Title: ATP5PF (ATP synthase peripheral stalk subunit F6, mitochondrial) in Felis catus

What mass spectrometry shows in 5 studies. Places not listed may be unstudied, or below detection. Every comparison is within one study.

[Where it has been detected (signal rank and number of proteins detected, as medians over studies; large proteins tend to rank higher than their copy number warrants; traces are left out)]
- oocytes — #250 of 3200 (1 study)
- heart — #140 of 530 (1 study)
- skeletal muscle — #510 of 2100 (1 study)
- renal cortex — #610 of 2600 (1 study)
- brain — #570 of 1300 (1 study)
- renal medulla — #760 of 2400 (1 study)